## A0A0D9R6J8 – Uncharacterized protein, Chlorocebus sabaeus

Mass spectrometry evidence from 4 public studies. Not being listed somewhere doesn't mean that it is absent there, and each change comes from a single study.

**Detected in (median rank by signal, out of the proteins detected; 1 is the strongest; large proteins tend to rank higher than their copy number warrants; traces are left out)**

  COS-7 cells: rank 1200 of 7900 (1 study)
  Vero E6 cells: rank 1700 of 6100 (1 study)
  Vero E6 cells (Chlorocebus sabaeus with Severe acute respiratory syndrome coronavirus 2): rank 1800 of 4400 (3 studies, 1400 to 2600)